Drosophila melanogaster CG8034, isoform A (CG8034) [Q9VWJ1]

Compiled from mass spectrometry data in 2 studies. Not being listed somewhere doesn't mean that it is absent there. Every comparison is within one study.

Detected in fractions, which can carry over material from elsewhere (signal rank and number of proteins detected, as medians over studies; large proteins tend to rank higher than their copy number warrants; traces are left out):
- S2 cells, lipid droplets [rank 1000 of 4100 (1 study)]

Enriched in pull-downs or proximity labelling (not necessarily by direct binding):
- NeutrAvidin pull-downs of biotinylated proteins from fat body of Drosophila melanogaster larvae 0 h after wing imaginal disc ablation | Golgi Mgat2-TurboID vs cytosolic V5-TurboID labeling | 2.3-fold (n=3)
- NeutrAvidin pull-downs of biotinylated proteins from fat body of Drosophila melanogaster larvae 0 h after wing imaginal disc ablation | Golgi Mgat2-TurboID vs lacZ without TurboID | 2.8-fold (n=3)